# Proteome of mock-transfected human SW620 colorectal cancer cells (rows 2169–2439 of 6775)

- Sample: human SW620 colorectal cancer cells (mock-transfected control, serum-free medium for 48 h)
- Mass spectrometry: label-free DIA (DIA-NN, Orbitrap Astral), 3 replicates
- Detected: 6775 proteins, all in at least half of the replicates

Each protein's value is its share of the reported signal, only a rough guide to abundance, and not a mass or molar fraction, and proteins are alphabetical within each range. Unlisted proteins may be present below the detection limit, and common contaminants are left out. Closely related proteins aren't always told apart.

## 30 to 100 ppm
- AAMP [Q13685]
- ABI1 [Q8IZP0]
- ACP2 [P11117]
- ACSL3 [O95573]
- AGFG1 [P52594]
- AGL [P35573]
- AGO2 [Q9UKV8]
- AKAP8L [Q9ULX6]
- ALG1 [Q9BT22]
- ANAPC7 [Q9UJX3]
- ANP32E [Q9BTT0]
- AP3M1 [Q9Y2T2]
- ARAF [P10398]
- ARFGAP2 [Q8N6H7]
- ARID1A [O14497]
- ASCC2 [Q9H1I8]
- ASH2L [Q9UBL3]
- ATE1 [O95260]
- ATP6AP1 [Q15904]
- AURKB [Q96GD4]
- BLVRB [P30043]
- BROX [Q5VW32]
- CAMK1D [Q8IU85]
- CAPZA2 [P47755]
- CC2D1A [Q6P1N0]
- CCDC51 [Q96ER9]
- CCNH [P51946]
- CD2BP2 [O95400]
- CD46 [P15529]
- CDK4 [P11802]
- CDKN2AIP [Q9NXV6]
- CEP170 [Q5SW79]
- CFAP298 [P57076]
- CISD1 [Q9NZ45]
- CIT [O14578]
- CLIP2 [Q9UDT6]
- CLPX [O76031]
- CNOT9 [Q92600]
- CORO7 [P57737]
- CPSF3 [Q9UKF6]
- CRNKL1 [Q9BZJ0]
- CSTF3 [Q12996]
- CTBP2 [P56545]
- CTR9 [Q6PD62]
- DBR1 [Q9UK59]
- DBT [P11182]
- DCTN3 [O75935]
- DDX41 [Q9UJV9]
- DDX52 [Q9Y2R4]
- DERL1 [Q9BUN8]
- DGCR6L [Q9BY27]
- DHFR [P00374]
- DHRS4 [Q9BTZ2]
- DHX16 [O60231]
- DHX36 [Q9H2U1]
- DHX37 [Q8IY37]
- DIDO1 [Q9BTC0]
- DNAAF5 [Q86Y56]
- DPF2 [Q92785]
- EHBP1 [Q8NDI1]
- EI24 [O14681]
- ELAC2 [Q9BQ52]
- ELOB [Q15370]
- ENDOG [Q14249]
- EPB41L1 [Q9H4G0]
- EPS8 [Q12929]
- ERI3 [O43414]
- ESF1 [Q9H501]
- EXOC1 [Q9NV70]
- EXOC2 [Q96KP1]
- FAM210A [Q96ND0]
- FERMT1 [Q9BQL6]
- FMR1 [Q06787]
- FNBP1L [Q5T0N5]
- FOXRED1 [Q96CU9]
- GEMIN4 [P57678]
- GEMIN5 [Q8TEQ6]
- GGPS1 [O95749]
- GLA [P06280]
- GLB1 [P16278]
- GNL2 [Q13823]
- GOLGA1 [Q92805]
- GOLPH3 [Q9H4A6]
- GOPC [Q9HD26]
- GRK6 [P43250]
- GTF3C1 [Q12789]
- H6PD [O95479]
- HBS1L [Q9Y450]
- HSD17B11 [Q8NBQ5]
- HSD17B4 [P51659]
- HTATIP2 [Q9BUP3]
- IDH3G [P51553]
- IFT25 [Q9Y547]
- IKBIP [Q70UQ0]
- IMPDH1 [P20839]
- INPP1 [P49441]
- INPP5D [Q92835]
- IRF3 [Q14653]
- ITPK1 [Q13572]
- ITPR2 [Q14571]
- JUP [P14923]
- KIAA1671 [Q9BY89]
- KIF2C [Q99661]
- KIF3B [O15066]
- LAMTOR4 [Q0VGL1]
- LARP7 [Q4G0J3]
- LIG3 [P49916]
- LPP [Q93052]
- LSM14B [Q9BX40]
- MAGED2 [Q9UNF1]
- MAP1S [Q66K74]
- MAVS [Q7Z434]
- MAX [P61244]
- MCAT [Q8IVS2]
- MCU [Q8NE86]
- ME1 [P48163]
- MEPCE [Q7L2J0]
- METTL13 [Q8N6R0]
- MIPEP [Q99797]
- MIX23 [Q4VC31]
- MLF2 [Q15773]
- MOB4 [Q9Y3A3]
- MORC3 [Q14149]
- MPST [P25325]
- MRPL2 [Q5T653]
- MRPL49 [Q13405]
- MRPS2 [Q9Y399]
- MTOR [P42345]
- MYADM [Q96S97]
- MYL6B [P14649]
- MYO15B [Q96JP2]
- MYO18A [Q92614]
- MYO1C [O00159]
- NAA25 [Q14CX7]
- NCAPD3 [P42695]
- NCAPG [Q9BPX3]
- NCAPH [Q15003]
- NDUFA5 [Q16718]
- NDUFV2 [P19404]
- NEK7 [Q8TDX7]
- NFIC [P08651]
- NIF3L1 [Q9GZT8]
- NIPSNAP2 [O75323]
- NOL10 [Q9BSC4]
- NOL4L [Q96MY1]
- NOL9 [Q5SY16]
- NOPCHAP1 [Q8N5I9]
- NPEPL1 [Q8NDH3]
- NPTN [Q9Y639]
- NSUN5 [Q96P11]
- NUDT9 [Q9BW91]
- NUFIP2 [Q7Z417]
- NUP35 [Q8NFH5]
- NUP54 [Q7Z3B4]
- NXN [Q6DKJ4]
- OAS3 [Q9Y6K5]
- OGT [O15294]
- ORC6 [Q9Y5N6]
- OSGEP [Q9NPF4]
- PAAF1 [Q9BRP4]
- PALS2 [Q9NZW5]
- PAPSS1 [O43252]
- PARD6B [Q9BYG5]
- PARG [Q86W56]
- PARVB [Q9HBI1]
- PBRM1 [Q86U86]
- PFKFB2 [O60825]
- PICALM [Q13492]
- PIN1 [Q13526]
- PIP4K2C [Q8TBX8]
- PITHD1 [Q9GZP4]
- PKLR [P30613]
- PLCG1 [P19174]
- PLK1 [P53350]
- PNPO [Q9NVS9]
- POLD1 [P28340]
- POLDIP3 [Q9BY77]
- POLR1E [Q9GZS1]
- POP4 [O95707]
- POTEJ [P0CG39]
- PPFIBP1 [Q86W92]
- PPM1A [P35813]
- PPM1H [Q9ULR3]
- PPP1R12A [O14974]
- PPP1R21 [Q6ZMI0]
- PPP4C [P60510]
- PPP4R3A [Q6IN85]
- PRC1 [O43663]
- PRKAA1 [Q13131]
- PRKRA [O75569]
- PRMT3 [O60678]
- PSIP1 [O75475]
- PTMA [P06454]
- PTPMT1 [Q8WUK0]
- PURB [Q96QR8]
- PVR [P15151]
- RABGGTB [P53611]
- RBM22 [Q9NW64]
- RBM28 [Q9NW13]
- RBM34 [P42696]
- RFC3 [P40938]
- RNF114 [Q9Y508]
- RNF40 [O75150]
- RPAP3 [Q9H6T3]
- RPIA [P49247]
- RTF1 [Q92541]
- SAAL1 [Q96ER3]
- SAP30BP [Q9UHR5]
- SCLY [Q96I15]
- SCN5A [Q14524]
- SDF2L1 [Q9HCN8]
- SDF4 [Q9BRK5]
- SEC23IP [Q9Y6Y8]
- SENP3 [Q9H4L4]
- SKP1 [P63208]
- SKP2 [Q13309]
- SLC38A1 [Q9H2H9]
- SLC38A2 [Q96QD8]
- SMCHD1 [A6NHR9]
- SMG9 [Q9H0W8]
- SMPD4 [Q9NXE4]
- SNAP29 [O95721]
- SPAG7 [O75391]
- SPATA20 [Q8TB22]
- SPECC1 [Q5M775]
- SPG21 [Q9NZD8]
- SPTBN2 [O15020]
- SRA1 [Q9HD15]
- SRP19 [P09132]
- STOM [P27105]
- STUB1 [Q9UNE7]
- STX5 [Q13190]
- SUGP1 [Q8IWZ8]
- SUGP2 [Q8IX01]
- SZT2 [Q5T011]
- TACO1 [Q9BSH4]
- TANC2 [Q9HCD6]
- TARS2 [Q9BW92]
- TATDN1 [Q6P1N9]
- TCEAL4 [Q96EI5]
- TEX264 [Q9Y6I9]
- THOC3 [Q96J01]
- TLE3 [Q04726]
- TMEM126A [Q9H061]
- TMEM214 [Q6NUQ4]
- TNC [P24821]
- TOMM22 [Q9NS69]
- TP53RK [Q96S44]
- TPMT [P51580]
- TRAPPC3 [O43617]
- TRIP13 [Q15645]
- UBA3 [Q8TBC4]
- UBE2C [O00762]
- UBE2R2 [Q712K3]
- UBXN7 [O94888]
- USP11 [P51784]
- USP24 [Q9UPU5]
- UTP14A [Q9BVJ6]
- UTP4 [Q969X6]
- VPS28 [Q9UK41]
- VPS4B [O75351]
- VSNL1 [P62760]
- WAPL [Q7Z5K2]
- WDR74 [Q6RFH5]
- WWP2 [O00308]
- XPO6 [Q96QU8]
- XRCC1 [P18887]
- YY1 [P25490]
- ZNF326 [Q5BKZ1]
- ZNF593 [O00488]
- ZNF622 [Q969S3]